== Water-soluble cationic metabolites in wild-type C57BL/6N mouse liver by CE-MS ==

Livers were taken from 6-week-old wild-type C57BL/6N mice after saline perfusion to flush out blood, and a water-soluble metabolite extract was analysed by capillary electrophoresis–mass spectrometry in positive ion mode. This mode captures amino acids, amines, nucleosides and quaternary ammonium compounds such as choline and its derivatives. These mice were the controls in a study of how liver phosphatidylcholine breakdown feeds choline into methyl-group metabolism.

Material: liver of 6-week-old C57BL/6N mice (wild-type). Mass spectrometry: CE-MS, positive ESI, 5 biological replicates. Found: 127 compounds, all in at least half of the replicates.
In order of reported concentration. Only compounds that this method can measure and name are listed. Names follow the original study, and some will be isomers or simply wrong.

Alanine; Urea; Taurine; Glycine; Glutamine; Inosine; Glutathione; Glutamic acid; Lysine; Glutathione disulfide; Nicotinamide; Glycerophosphocholine; Hypoxanthine; Serine; Proline; Aspartic acid; Leucine; Threonine; Uridine; Valine; Histidine; Betaine; Ornithine.
Xanthine; Tyrosine; Phosphoethanolamine; Phosphorylcholine; Phenylalanine; Isoleucine; Choline; Methionine; Creatine; Hypotaurine; beta-Alanine; Allantoin; Carnitine; Adenosine; N-Acetylglucosamine; Uracil; Asparagine; 2-Aminobutyric acid; 2-Aminoadipic acid; Sarcosine; Taurocyamine; Thymine; S-Adenosylmethionine.
GABA; Tryptophan; Cystathionine; Dimethylglycine; S-Adenosylhomocysteine; Xanthosine; Betaine aldehyde; Ophthalmic acid; Guanosine; Pyridoxamine 5'-phosphate; Hydroxyproline; Citrulline; Gly-Gly; gamma-Glutamylcysteine; Methionine sulfoxide; Saccharopine; Thymidine; Spermidine; CAR 2:0; Trimethylamine N-oxide; 1-Methylnicotinamide; S-Lactoylglutathione; 3-Aminoisobutyric acid.
5-Methyltetrahydrofolic acid; Guanidinosuccinic acid; Cysteine-glutathione disulfide; Adenine; 5-Aminolevulinic acid; ADMA; Homoserine; Dihydrobiopterin; Cytidine; Thiamine; 5'-Methylthioadenosine; N-Acetylhistidine; Pterin; Thiamine monophosphate; Guanidoacetic acid; gamma-Butyrobetaine; Creatinine; Ala-Ala; N6-Acetyllysine; Cysteine; Serotonin; N-Acetylvaline; Riboflavin.
Arginine; AICAR; Lipoamide; 2,4-Diaminobutyric acid; 3-Methylhistidine; Pipecolic acid; N-Acetylornithine; Guanine; Putrescine; N6,N6,N6-Trimethyllysine; alpha-Methylserine; Pyridoxal; Purine; Kynurenine; N-Acetylglucosylamine; Trigonelline; 5-Hydroxyindoleacetic acid; 4-Guanidinobutanoic acid; N-Methylalanine; Imidazoleacetic acid; N-gamma-Ethylglutamine; 1-Methyladenosine; 1-Methylhistamine.
S-Methylmethionine; SDMA; Isobutylamine; Spermine; Carnosine; Pyridoxamine; Glu-Glu; Cyclohexylamine; Gly-Leu; N8-Acetylspermidine; Tyramine; Histamine.

Urea, taurine, glutathione and free amino acids such as alanine, glycine and glutamine are among the most abundant metabolites, as expected for liver. Choline, its source glycerophosphocholine, phosphorylcholine, and the compounds on its methyl-donation route (betaine, dimethylglycine and sarcosine) are readily detected alongside methionine, S-adenosylmethionine and S-adenosylhomocysteine. Positive-mode capillary electrophoresis mainly detects cations, so organic acids and sugar phosphates are largely missing from this list.